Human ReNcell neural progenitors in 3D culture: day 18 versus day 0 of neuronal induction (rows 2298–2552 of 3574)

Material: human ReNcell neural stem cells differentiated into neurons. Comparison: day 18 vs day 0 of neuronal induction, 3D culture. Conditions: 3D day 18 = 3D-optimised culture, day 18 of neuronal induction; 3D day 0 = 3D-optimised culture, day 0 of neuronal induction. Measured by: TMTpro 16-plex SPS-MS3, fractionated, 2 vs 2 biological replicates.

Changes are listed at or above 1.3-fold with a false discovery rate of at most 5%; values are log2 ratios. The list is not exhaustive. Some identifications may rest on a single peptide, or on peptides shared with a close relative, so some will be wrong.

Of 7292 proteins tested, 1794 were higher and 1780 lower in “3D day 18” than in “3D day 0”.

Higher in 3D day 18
- Guanine nucleotide-binding protein G(I)/G(S)/G(T) subunit beta-2 (GNB2) [P62879]; +0.7, 2/2 agree, q=0.008
- Palmitoyl-protein thioesterase ABHD10, mitochondrial (ABHD10) [Q9NUJ1]; +0.7, 2/2 agree, q=0.01
- Copine-2 (CPNE2) [Q96FN4]; +0.7, 2/2 agree, q=0.01
- Testis-specific Y-encoded-like protein 4 (TSPYL4) [Q9UJ04]; +0.7, 2/2 agree, q=0.01
- Ras-related protein Rab-21 (RAB21) [Q9UL25]; +0.7, 2/2 agree, q=0.02
- CDP-diacylglycerol--glycerol-3-phosphate 3-phosphatidyltransferase, mitochondrial (PGS1) [Q32NB8]; +0.7, 2/2 agree, q=0.009
- Disks large homolog 5 (DLG5) [Q8TDM6]; +0.7, 2/2 agree, q=0.02
- Chaperone Ric-8B (RIC8B) [Q9NVN3]; +0.7, 2/2 agree, q=0.008
- ATP synthase F(1) complex subunit beta, mitochondrial (ATP5F1B) [P06576]; +0.7, 2/2 agree, q=0.01
- IQ calmodulin-binding motif-containing protein 1 (IQCB1) [Q15051]; +0.7, 2/2 agree, q=0.009
- Alpha-1,3/1,6-mannosyltransferase ALG2 (ALG2) [Q9H553]; +0.7, 2/2 agree, q=0.01
- Complement C4-B (C4B) [P0C0L5]; +0.7, 2/2 agree, q=0.01
- Tectonic-3 (TCTN3) [Q6NUS6]; +0.7, 2/2 agree, q=0.01
- Phosphatidylinositol-3-phosphatase SAC1 (SACM1L) [Q9NTJ5]; +0.7, 2/2 agree, q=0.005
- Electrogenic aspartate/glutamate antiporter SLC25A12, mitochondrial (SLC25A12) [O75746]; +0.7, 2/2 agree, q=0.005
- Ras-related protein Rab-1A (RAB1A) [P62820]; +0.7, 2/2 agree, q=0.01
- EVI5-like protein (EVI5L) [Q96CN4]; +0.7, 2/2 agree, q=0.02
- NF-kappa-B inhibitor-interacting Ras-like protein 1 (NKIRAS1) [Q9NYS0]; +0.7, 2/2 agree, q=0.004
- Platelet-activating factor acetylhydrolase 2, cytoplasmic (PAFAH2) [Q99487]; +0.7, 2/2 agree, q=0.006
- Voltage-dependent calcium channel subunit alpha-2/delta-1 (CACNA2D1) [P54289]; +0.7, 2/2 agree, q=0.007
- Leukocyte surface antigen CD47 (CD47) [Q08722]; +0.7, 2/2 agree, q=0.01
- Dihydroxyacetone phosphate acyltransferase (GNPAT) [O15228]; +0.7, 2/2 agree, q=0.006
- Trafficking protein particle complex subunit 11 (TRAPPC11) [Q7Z392]; +0.7, 2/2 agree, q=0.005
- Exocyst complex component 4 (EXOC4) [Q96A65]; +0.7, 2/2 agree, q=0.004
- Mitogen-activated protein kinase 1 (MAPK1) [P28482]; +0.7, 2/2 agree, q=0.005
- Synemin (SYNM) [O15061]; +0.7, 2/2 agree, q=0.01
- Adenomatous polyposis coli protein (APC) [P25054]; +0.7, 2/2 agree, q=0.006
- Integrin alpha-4 (ITGA4) [P13612]; +0.7, 2/2 agree, q=0.008
- Ubiquitin domain-containing protein 1 (UBTD1) [Q9HAC8]; +0.7, 2/2 agree, q=0.01
- Exocyst complex component 3 (EXOC3) [O60645]; +0.7, 2/2 agree, q=0.006
- Acyl-coenzyme A diphosphatase FITM2 (FITM2) [Q8N6M3]; +0.7, 2/2 agree, q=0.006
- Uveal autoantigen with coiled-coil domains and ankyrin repeats (UACA) [Q9BZF9]; +0.6, 2/2 agree, q=0.01
- WD repeat domain phosphoinositide-interacting protein 2 (WIPI2) [Q9Y4P8]; +0.6, 2/2 agree, q=0.01
- RUN and FYVE domain-containing protein 2 (RUFY2) [Q8WXA3]; +0.6, 2/2 agree, q=0.008
- Protein ERGIC-53 (LMAN1) [P49257]; +0.6, 2/2 agree, q=0.01
- Gelsolin (GSN) [P06396]; +0.6, 2/2 agree, q=0.006
- Ras-related protein Ral-B (RALB) [P11234]; +0.6, 2/2 agree, q=0.009
- Patatin-like phospholipase domain-containing protein 6 (PNPLA6) [Q8IY17]; +0.6, 2/2 agree, q=0.008
- Peroxisomal membrane protein 11B (PEX11B) [O96011]; +0.6, 2/2 agree, q=0.01
- N-acetylglucosamine-1-phosphotransferase subunit gamma (GNPTG) [Q9UJJ9]; +0.6, 2/2 agree, q=0.006
- Phosphatidylinositol 4,5-bisphosphate 3-kinase catalytic subunit gamma isoform (PIK3CG) [P48736]; +0.6, 2/2 agree, q=0.03
- Reticulocalbin-2 (RCN2) [Q14257]; +0.6, 2/2 agree, q=0.006
- Serine incorporator 3 (SERINC3) [Q13530]; +0.6, 2/2 agree, q=0.005
- Kinesin heavy chain isoform 5A (KIF5A) [Q12840]; +0.6, 2/2 agree, q=0.01
- Protocadherin Fat 1 (FAT1) [Q14517]; +0.6, 2/2 agree, q=0.007
- Secretion-regulating guanine nucleotide exchange factor (SERGEF) [Q9UGK8]; +0.6, 2/2 agree, q=0.008
- Mitochondrial glutamate carrier 1 (SLC25A22) [Q9H936]; +0.6, 2/2 agree, q=0.01
- Ras-related protein Rab-6A (RAB6A) [P20340]; +0.6, 2/2 agree, q=0.01
- Oxysterol-binding protein-related protein 6 (OSBPL6) [Q9BZF3]; +0.6, 2/2 agree, q=0.004
- Ras-related protein Ral-A (RALA) [P11233]; +0.6, 2/2 agree, q=0.01
- Netrin-1 (NTN1) [O95631]; +0.6, 2/2 agree, q=0.009
- Leucine-rich repeat-containing protein 1 (LRRC1) [Q9BTT6]; +0.6, 2/2 agree, q=0.006
- Plexin-A3 (PLXNA3) [P51805]; +0.6, 2/2 agree, q=0.02
- Coiled-coil domain-containing protein 93 (CCDC93) [Q567U6]; +0.6, 2/2 agree, q=0.005
- Ral GTPase-activating protein subunit alpha-1 (RALGAPA1) [Q6GYQ0]; +0.6, 2/2 agree, q=0.02
- Mitogen-activated protein kinase kinase kinase kinase 4 (MAP4K4) [O95819]; +0.6, 2/2 agree, q=0.005
- Neurofibromin (NF1) [P21359]; +0.6, 2/2 agree, q=0.007
- Peroxisomal targeting signal 2 receptor (PEX7) [O00628]; +0.6, 2/2 agree, q=0.008
- Serine/threonine-protein kinase 38 (STK38) [Q15208]; +0.6, 2/2 agree, q=0.01
- Glycine dehydrogenase (decarboxylating), mitochondrial (GLDC) [P23378]; +0.6, 2/2 agree, q=0.006
- Isocitrate dehydrogenase [NAD] subunit alpha, mitochondrial (IDH3A) [P50213]; +0.6, 2/2 agree, q=0.02
- Histidine--tRNA ligase, mitochondrial (HARS2) [P49590]; +0.6, 2/2 agree, q=0.005
- Sideroflexin-3 (SFXN3) [Q9BWM7]; +0.6, 2/2 agree, q=0.008
- Rap guanine nucleotide exchange factor 2 (RAPGEF2) [Q9Y4G8]; +0.6, 2/2 agree, q=0.006
- ATP synthase peripheral stalk subunit d, mitochondrial (ATP5PD) [O75947]; +0.6, 2/2 agree, q=0.007
- Phosphofurin acidic cluster sorting protein 2 (PACS2) [Q86VP3]; +0.6, 2/2 agree, q=0.01
- Arylsulfatase B (ARSB) [P15848]; +0.6, 2/2 agree, q=0.006
- Flotillin-1 (FLOT1) [O75955]; +0.6, 2/2 agree, q=0.01
- Lathosterol oxidase (SC5D) [O75845]; +0.6, 2/2 agree, q=0.03
- GPI ethanolamine phosphate transferase 3, catalytic subunit (PIGO) [Q8TEQ8]; +0.6, 2/2 agree, q=0.006
- Cytoplasmic polyadenylation element-binding protein 4 (CPEB4) [Q17RY0]; +0.6, 2/2 agree, q=0.01
- Guanine nucleotide-binding protein-like 1 (GNL1) [P36915]; +0.6, 2/2 agree, q=0.007
- V-type proton ATPase subunit C 1 (ATP6V1C1) [P21283]; +0.6, 2/2 agree, q=0.02
- Acyl-CoA-binding domain-containing protein 5 (ACBD5) [Q5T8D3]; +0.6, 2/2 agree, q=0.007
- Amyloid-beta A4 precursor protein-binding family A member 2 (APBA2) [Q99767]; +0.6, 2/2 agree, q=0.006
- Mitochondrial 10-formyltetrahydrofolate dehydrogenase (ALDH1L2) [Q3SY69]; +0.6, 2/2 agree, q=0.04
- Carbonyl reductase [NADPH] 1 (CBR1) [P16152]; +0.6, 2/2 agree, q=0.005
- DENN domain-containing protein 2B (DENND2B) [P78524]; +0.6, 2/2 agree, q=0.007
- Centrosomal protein of 78 kDa (CEP78) [Q5JTW2]; +0.6, 2/2 agree, q=0.02
- Phosphorylase b kinase regulatory subunit alpha, skeletal muscle isoform (PHKA1) [P46020]; +0.6, 2/2 agree, q=0.01
- Transmembrane protein 9B (TMEM9B) [Q9NQ34]; +0.6, 2/2 agree, q=0.005
- Mitochondrial calcium uniporter regulator 1 (MCUR1) [Q96AQ8]; +0.6, 2/2 agree, q=0.007
- Calcipressin-1 (RCAN1) [P53805]; +0.6, 2/2 agree, q=0.01
- Citramalyl-CoA lyase, mitochondrial (CLYBL) [Q8N0X4]; +0.6, 2/2 agree, q=0.01
- LanC-like protein 2 (LANCL2) [Q9NS86]; +0.6, 2/2 agree, q=0.01
- Phosphatidylinositol 5-phosphate 4-kinase type-2 beta (PIP4K2B) [P78356]; +0.6, 2/2 agree, q=0.008
- Ubiquitin-like modifier-activating enzyme ATG7 (ATG7) [O95352]; +0.6, 2/2 agree, q=0.006
- Vacuolar protein sorting-associated protein 28 homolog (VPS28) [Q9UK41]; +0.6, 2/2 agree, q=0.02
- EEF1A lysine methyltransferase 2 (EEF1AKMT2) [Q5JPI9]; +0.6, 2/2 agree, q=0.02
- Melanoma-associated antigen D4 (MAGED4) [Q96JG8]; +0.6, 2/2 agree, q=0.01
- Mechanosensitive cation channel TMEM63A (TMEM63A) [O94886]; +0.6, 2/2 agree, q=0.009
- STARD3 N-terminal-like protein (STARD3NL) [O95772]; +0.6, 2/2 agree, q=0.04
- Methylenetetrahydrofolate reductase (NADPH) (MTHFR) [P42898]; +0.6, 2/2 agree, q=0.009
- CST complex subunit CTC1 (CTC1) [Q2NKJ3]; +0.6, 2/2 agree, q=0.006
- GDP-fucose protein O-fucosyltransferase 1 (POFUT1) [Q9H488]; +0.6, 2/2 agree, q=0.007
- Tetratricopeptide repeat protein 28 (TTC28) [Q96AY4]; +0.6, 2/2 agree, q=0.006
- Alpha-2-macroglobulin receptor-associated protein (LRPAP1) [P30533]; +0.6, 2/2 agree, q=0.006
- 2-amino-3-ketobutyrate coenzyme A ligase, mitochondrial (GCAT) [O75600]; +0.6, 2/2 agree, q=0.03
- Guanine nucleotide-exchange factor SEC12 (PREB) [Q9HCU5]; +0.6, 2/2 agree, q=0.006
- Sestrin-1 (SESN1) [Q9Y6P5]; +0.6, 2/2 agree, q=0.009
- Mannose-P-dolichol utilization defect 1 protein (MPDU1) [O75352]; +0.6, 2/2 agree, q=0.01
- Dedicator of cytokinesis protein 4 (DOCK4) [Q8N1I0]; +0.6, 2/2 agree, q=0.01
- Uracil phosphoribosyltransferase homolog (UPRT) [Q96BW1]; +0.6, 2/2 agree, q=0.01
- Rho GTPase-activating protein 35 (ARHGAP35) [Q9NRY4]; +0.6, 2/2 agree, q=0.006
- Vam6/Vps39-like protein (VPS39) [Q96JC1]; +0.6, 2/2 agree, q=0.006
- Glucocorticoid-induced transcript 1 protein (GLCCI1) [Q86VQ1]; +0.6, 2/2 agree, q=0.04
- Constitutive coactivator of PPAR-gamma-like protein 2 (FAM120C) [Q9NX05]; +0.6, 2/2 agree, q=0.006
- Lon protease homolog, mitochondrial (LONP1) [P36776]; +0.6, 2/2 agree, q=0.006
- Zinc finger protein 512 (ZNF512) [Q96ME7]; +0.6, 2/2 agree, q=0.007
- Receptor-type tyrosine-protein phosphatase O (PTPRO) [Q16827]; +0.6, 2/2 agree, q=0.04
- Metaxin-2 (MTX2) [O75431]; +0.6, 2/2 agree, q=0.02
- Asparaginyl-tRNA synthetase (NARS2) [Q96I59]; +0.6, 2/2 agree, q=0.01
- Ras-related protein Rab-33B (RAB33B) [Q9H082]; +0.6, 2/2 agree, q=0.006
- Endoplasmic reticulum transmembrane helix translocase (ATP13A1) [Q9HD20]; +0.6, 2/2 agree, q=0.006
- Microtubule-associated protein 1 light chain 3 beta (MAP1LC3B) [Q9GZQ8]; +0.6, 2/2 agree, q=0.02
- Aspartate--tRNA ligase, mitochondrial (DARS2) [Q6PI48]; +0.6, 2/2 agree, q=0.007
- Peroxisomal acyl-coenzyme A oxidase 1 (ACOX1) [Q15067]; +0.6, 2/2 agree, q=0.02
- Golgi-associated plant pathogenesis-related protein 1 (GLIPR2) [Q9H4G4]; +0.6, 2/2 agree, q=0.009
- Cytochrome P450 2U1 (CYP2U1) [Q7Z449]; +0.6, 2/2 agree, q=0.009
- Myomegalin (PDE4DIP) [Q5VU43]; +0.6, 2/2 agree, q=0.008
- Nuclease EXOG, mitochondrial (EXOG) [Q9Y2C4]; +0.6, 2/2 agree, q=0.05
- Membrane-associated progesterone receptor component 2 (PGRMC2) [O15173]; +0.6, 2/2 agree, q=0.007
- Elongation factor Tu, mitochondrial (TUFM) [P49411]; +0.6, 2/2 agree, q=0.009
- Latent-transforming growth factor beta-binding protein 1 (LTBP1) [Q14766]; +0.6, 2/2 agree, q=0.01
- Band 4.1-like protein 2 (EPB41L2) [O43491]; +0.6, 2/2 agree, q=0.007
- Autophagy-related protein 2 homolog A (ATG2A) [Q2TAZ0]; +0.6, 2/2 agree, q=0.02
- Cell division control protein 42 homolog (CDC42) [P60953]; +0.6, 2/2 agree, q=0.01

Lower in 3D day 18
- Protein DPCD (DPCD) [Q9BVM2]; -0.6, 2/2 agree, q=0.005
- CDK-activating kinase assembly factor MAT1 (MNAT1) [P51948]; -0.6, 2/2 agree, q=0.04
- ADP-ribosylation factor GTPase-activating protein 2 (ARFGAP2) [Q8N6H7]; -0.6, 2/2 agree, q=0.04
- DnaJ homolog subfamily B member 6 (DNAJB6) [O75190]; -0.6, 2/2 agree, q=0.04
- L-aminoadipate-semialdehyde dehydrogenase-phosphopantetheinyl transferase (AASDHPPT) [Q9NRN7]; -0.6, 2/2 agree, q=0.01
- MAX gene-associated protein (MGA) [Q8IWI9]; -0.6, 2/2 agree, q=0.004
- Centrosomal protein of 131 kDa (CEP131) [Q9UPN4]; -0.6, 2/2 agree, q=0.03
- Pre-mRNA-splicing regulator WTAP (WTAP) [Q15007]; -0.6, 2/2 agree, q=0.02
- Luc7-like protein 3 (LUC7L3) [O95232]; -0.6, 2/2 agree, q=0.005
- Prolyl endopeptidase-like (PREPL) [Q4J6C6]; -0.6, 2/2 agree, q=0.006
- Histone-lysine N-methyltransferase 2D (KMT2D) [O14686]; -0.6, 2/2 agree, q=0.02
- Adenylyl cyclase-associated protein 1 (CAP1) [Q01518]; -0.6, 2/2 agree, q=0.007
- Bifunctional 3'-phosphoadenosine 5'-phosphosulfate synthase 1 (PAPSS1) [O43252]; -0.6, 2/2 agree, q=0.01
- Fatty acid synthase (FASN) [P49327]; -0.6, 2/2 agree, q=0.01
- Forkhead box protein O3 (FOXO3) [O43524]; -0.6, 2/2 agree, q=0.02
- Pre-mRNA-processing factor 17 (CDC40) [O60508]; -0.6, 2/2 agree, q=0.009
- Mitogen-activated protein kinase kinase kinase kinase 5 (MAP4K5) [Q9Y4K4]; -0.6, 2/2 agree, q=0.03
- Rab-like protein 6 (RABL6) [Q3YEC7]; -0.6, 2/2 agree, q=0.04
- Death-associated protein kinase 3 (DAPK3) [O43293]; -0.6, 2/2 agree, q=0.02
- Caspase recruitment domain-containing protein 19 (CARD19) [Q96LW7]; -0.6, 2/2 agree, q=0.01
- D-aminoacyl-tRNA deacylase 1 (DTD1) [Q8TEA8]; -0.6, 2/2 agree, q=0.01
- Afadin (AFDN) [P55196]; -0.6, 2/2 agree, q=0.009
- Cytochrome c oxidase assembly factor 6 homolog (COA6) [Q5JTJ3]; -0.6, 2/2 agree, q=0.02
- Ribosomal protein uL30-like (RPL7L1) [Q6DKI1]; -0.6, 2/2 agree, q=0.01
- Peptidyl-prolyl cis-trans isomerase-like 4 (PPIL4) [Q8WUA2]; -0.6, 2/2 agree, q=0.01
- Proteasome subunit alpha type-2 (PSMA2) [P25787]; -0.6, 2/2 agree, q=0.04
- DNA-directed RNA polymerase I subunit RPA49 (POLR1E) [Q9GZS1]; -0.6, 2/2 agree, q=0.007
- Heterogeneous nuclear ribonucleoprotein K (HNRNPK) [P61978]; -0.6, 2/2 agree, q=0.008
- ER degradation-enhancing alpha-mannosidase-like protein 1 (EDEM1) [Q92611]; -0.6, 2/2 agree, q=0.03
- Queuine tRNA-ribosyltransferase accessory subunit 2 (QTRT2) [Q9H974]; -0.6, 2/2 agree, q=0.007
- Cysteine and glycine-rich protein 1 (CSRP1) [P21291]; -0.6, 2/2 agree, q=0.02
- Phosphopantothenoylcysteine decarboxylase (PPCDC) [Q96CD2]; -0.6, 2/2 agree, q=0.05
- Serine/threonine-protein phosphatase 2A activator (PTPA) [Q15257]; -0.6, 2/2 agree, q=0.01
- Large ribosomal subunit protein uL24m (MRPL24) [Q96A35]; -0.6, 2/2 agree, q=0.02
- Intracellular hyaluronan-binding protein 4 (HABP4) [Q5JVS0]; -0.6, 2/2 agree, q=0.01
- Ran-specific GTPase-activating protein (RANBP1) [P43487]; -0.6, 2/2 agree, q=0.03
- Proteasome activator complex subunit 4 (PSME4) [Q14997]; -0.6, 2/2 agree, q=0.01
- Ubiquitin-like domain-containing CTD phosphatase 1 (UBLCP1) [Q8WVY7]; -0.6, 2/2 agree, q=0.03
- Protein virilizer homolog (VIRMA) [Q69YN4]; -0.6, 2/2 agree, q=0.02
- Retinoblastoma-associated protein (RB1) [P06400]; -0.6, 2/2 agree, q=0.006
- DNA-directed RNA polymerase II subunit RPB11-a (POLR2J) [P52435]; -0.6, 2/2 agree, q=0.01
- Mucosa-associated lymphoid tissue lymphoma translocation protein 1 (MALT1) [Q9UDY8]; -0.6, 2/2 agree, q=0.01
- CCAAT/enhancer-binding protein zeta (CEBPZ) [Q03701]; -0.6, 2/2 agree, q=0.005
- SUZ RNA-binding domain-containing (SZRD1) [Q7Z422]; -0.6, 2/2 agree, q=0.02
- ADP-ribosylation factor GTPase-activating protein 1 (ARFGAP1) [Q8N6T3]; -0.6, 2/2 agree, q=0.01
- Cysteine/serine-rich nuclear protein 1 (CSRNP1) [Q96S65]; -0.6, 2/2 agree, q=0.02
- U4/U6 small nuclear ribonucleoprotein Prp4 (PRPF4) [O43172]; -0.6, 2/2 agree, q=0.03
- Porphobilinogen deaminase (HMBS) [P08397]; -0.6, 2/2 agree, q=0.009
- TCF3 fusion partner (TFPT) [P0C1Z6]; -0.6, 2/2 agree, q=0.01
- Vesicle-associated membrane protein 5 (VAMP5) [O95183]; -0.6, 2/2 agree, q=0.01
- Cleavage and polyadenylation specificity factor subunit 7 (CPSF7) [Q8N684]; -0.6, 2/2 agree, q=0.02
- Adhesion G protein-coupled receptor B1 (ADGRB1) [O14514]; -0.6, 2/2 agree, q=0.02
- NFU1 iron-sulfur cluster scaffold homolog, mitochondrial (NFU1) [Q9UMS0]; -0.6, 2/2 agree, q=0.01
- Protein tyrosine phosphatase type IVA 2 (PTP4A2) [Q12974]; -0.6, 2/2 agree, q=0.01
- Protein bicaudal D homolog 2 (BICD2) [Q8TD16]; -0.6, 2/2 agree, q=0.007
- 5'-nucleotidase domain-containing protein 1 (NT5DC1) [Q5TFE4]; -0.6, 2/2 agree, q=0.01
- Replication factor C subunit 1 (RFC1) [P35251]; -0.6, 2/2 agree, q=0.005
- Protein S100-A13 (S100A13) [Q99584]; -0.6, 2/2 agree, q=0.03
- Cytochrome c oxidase subunit 2 (MT-CO2) [P00403]; -0.6, 2/2 agree, q=0.03
- Cysteine--tRNA ligase, cytoplasmic (CARS1) [P49589]; -0.6, 2/2 agree, q=0.008
- Mitotic spindle assembly checkpoint protein MAD2A (MAD2L1) [Q13257]; -0.6, 2/2 agree, q=0.02
- Centrosomal protein of 44 kDa (CEP44) [Q9C0F1]; -0.6, 2/2 agree, q=0.04
- Transcription termination factor 3, mitochondrial (MTERF3) [Q96E29]; -0.6, 2/2 agree, q=0.007
- Lamin-B1 (LMNB1) [P20700]; -0.6, 2/2 agree, q=0.01
- Acylamino-acid-releasing enzyme (APEH) [P13798]; -0.6, 2/2 agree, q=0.009
- Tubulin-specific chaperone C (TBCC) [Q15814]; -0.6, 2/2 agree, q=0.01
- 182 kDa tankyrase-1-binding protein (TNKS1BP1) [Q9C0C2]; -0.6, 2/2 agree, q=0.02
- DCN1-like protein 1 (DCUN1D1) [Q96GG9]; -0.6, 2/2 agree, q=0.008
- U2 small nuclear ribonucleoprotein A' (SNRPA1) [P09661]; -0.6, 2/2 agree, q=0.02
- TNF receptor-associated factor 4 (TRAF4) [Q9BUZ4]; -0.6, 2/2 agree, q=0.02
- Thioredoxin domain-containing protein 9 (TXNDC9) [O14530]; -0.6, 2/2 agree, q=0.007
- RNA-binding protein NOB1 (NOB1) [Q9ULX3]; -0.6, 2/2 agree, q=0.007
- Charged multivesicular body protein 7 (CHMP7) [Q8WUX9]; -0.6, 2/2 agree, q=0.02
- Inosine triphosphate pyrophosphatase (ITPA) [Q9BY32]; -0.6, 2/2 agree, q=0.007
- Ribosomal L1 domain-containing protein 1 (RSL1D1) [O76021]; -0.6, 2/2 agree, q=0.02
- 26S proteasome non-ATPase regulatory subunit 4 (PSMD4) [P55036]; -0.6, 2/2 agree, q=0.02
- Methyl-CpG-binding domain protein 3 (MBD3) [O95983]; -0.6, 2/2 agree, q=0.01
- Protein LSM12 (LSM12) [Q3MHD2]; -0.6, 2/2 agree, q=0.04
- Small ribosomal subunit protein bS1m (MRPS28) [Q9Y2Q9]; -0.6, 2/2 agree, q=0.02
- Large ribosomal subunit protein uL2 (RPL8) [P62917]; -0.6, 2/2 agree, q=0.01
- 3-mercaptopyruvate sulfurtransferase (MPST) [P25325]; -0.6, 2/2 agree, q=0.007
- Transmembrane emp24 domain-containing protein 3 (TMED3) [Q9Y3Q3]; -0.6, 2/2 agree, q=0.009
- tRNA (guanine(26)-N(2))-dimethyltransferase (TRMT1) [Q9NXH9]; -0.6, 2/2 agree, q=0.04
- Tripeptidyl-peptidase 2 (TPP2) [P29144]; -0.6, 2/2 agree, q=0.02
- Putative divalent cation/proton antiporter TMEM165 (TMEM165) [Q9HC07]; -0.6, 2/2 agree, q=0.03
- Ankyrin repeat and KH domain-containing protein 1 (ANKHD1) [Q8IWZ3]; -0.6, 2/2 agree, q=0.007
- Ubiquitin domain-containing protein UBFD1 (UBFD1) [O14562]; -0.6, 2/2 agree, q=0.04
- Tudor domain-containing protein 3 (TDRD3) [Q9H7E2]; -0.6, 2/2 agree, q=0.02
- Uncharacterized protein FLJ45252 (Q6ZSR9); -0.6, 2/2 agree, q=0.01
- DnaJ homolog subfamily C member 24 (DNAJC24) [Q6P3W2]; -0.6, 2/2 agree, q=0.03
- Cytospin-A (SPECC1L) [Q69YQ0]; -0.6, 2/2 agree, q=0.03
- Ribosomal RNA processing protein 1 homolog A (RRP1) [P56182]; -0.6, 2/2 agree, q=0.01
- E3 ubiquitin-protein ligase ZNF598 (ZNF598) [Q86UK7]; -0.6, 2/2 agree, q=0.006
- Aldehyde dehydrogenase, dimeric NADP-preferring (ALDH3A1) [P30838]; -0.6, 2/2 agree, q=0.008
- tRNA N6-adenosine threonylcarbamoyltransferase (OSGEP) [Q9NPF4]; -0.6, 2/2 agree, q=0.006
- Pantothenate kinase 3 (PANK3) [Q9H999]; -0.6, 2/2 agree, q=0.02
- Protein SDA1 homolog (SDAD1) [Q9NVU7]; -0.6, 2/2 agree, q=0.006
- AP-3 complex subunit sigma-1 (AP3S1) [Q92572]; -0.6, 2/2 agree, q=0.02
- Dysbindin (DTNBP1) [Q96EV8]; -0.6, 2/2 agree, q=0.01
- Phosphopentomutase (PGM2) [Q96G03]; -0.6, 2/2 agree, q=0.01
- Growth arrest-specific protein 7 (GAS7) [O60861]; -0.6, 2/2 agree, q=0.01
- Proteasome subunit alpha type-7 (PSMA7) [O14818]; -0.6, 2/2 agree, q=0.02
- Homer protein homolog 1 (HOMER1) [Q86YM7]; -0.6, 2/2 agree, q=0.02
- Adaptin ear-binding coat-associated protein 2 (NECAP2) [Q9NVZ3]; -0.6, 2/2 agree, q=0.01
- Heat shock 70 kDa protein 4 (HSPA4) [P34932]; -0.6, 2/2 agree, q=0.006
- CTP synthase 1 (CTPS1) [P17812]; -0.6, 2/2 agree, q=0.04
- tRNA-splicing endonuclease subunit Sen2 (TSEN2) [Q8NCE0]; -0.6, 2/2 agree, q=0.02
- Protein phosphatase 1 regulatory subunit 12A (PPP1R12A) [O14974]; -0.6, 2/2 agree, q=0.02
- SWI/SNF complex subunit SMARCC1 (SMARCC1) [Q92922]; -0.6, 2/2 agree, q=0.006
- Proteasome subunit alpha type-1 (PSMA1) [P25786]; -0.6, 2/2 agree, q=0.02
- Splicing factor, proline- and glutamine-rich (SFPQ) [P23246]; -0.6, 2/2 agree, q=0.006
- CCR4-NOT transcription complex subunit 2 (CNOT2) [Q9NZN8]; -0.6, 2/2 agree, q=0.01
- Serine/threonine-protein kinase tousled-like 2 (TLK2) [Q86UE8]; -0.6, 2/2 agree, q=0.007
- Low-density lipoprotein receptor (LDLR) [P01130]; -0.6, 2/2 agree, q=0.008
- Proline-rich AKT1 substrate 1 (AKT1S1) [Q96B36]; -0.6, 2/2 agree, q=0.02
- DNA-directed RNA polymerases I, II, and III subunit RPABC3 (POLR2H) [P52434]; -0.6, 2/2 agree, q=0.02
- Adenylosuccinate synthetase isozyme 2 (ADSS2) [P30520]; -0.6, 2/2 agree, q=0.006
- Glucosamine 6-phosphate N-acetyltransferase (GNPNAT1) [Q96EK6]; -0.6, 2/2 agree, q=0.03
- DNA-directed RNA polymerase III subunit RPC3 (POLR3C) [Q9BUI4]; -0.6, 2/2 agree, q=0.02
- Collagen alpha-2(VI) chain (COL6A2) [P12110]; -0.6, 2/2 agree, q=0.01
- Chloride intracellular channel protein 4 (CLIC4) [Q9Y696]; -0.6, 2/2 agree, q=0.01
- Pyrroline-5-carboxylate reductase 2 (PYCR2) [Q96C36]; -0.6, 2/2 agree, q=0.04
- Mesencephalic astrocyte-derived neurotrophic factor (MANF) [P55145]; -0.6, 2/2 agree, q=0.01
- Translationally-controlled tumor protein (TPT1) [P13693]; -0.6, 2/2 agree, q=0.009
- Large ribosomal subunit protein mL63 (MRPL57) [Q9BQC6]; -0.6, 2/2 agree, q=0.01
- Serine/arginine-rich splicing factor 11 (SRSF11) [Q05519]; -0.6, 2/2 agree, q=0.02
- Serine/threonine-protein kinase Chk2 (CHEK2) [O96017]; -0.6, 2/2 agree, q=0.01
- Sorbitol dehydrogenase (SORD) [Q00796]; -0.6, 2/2 agree, q=0.01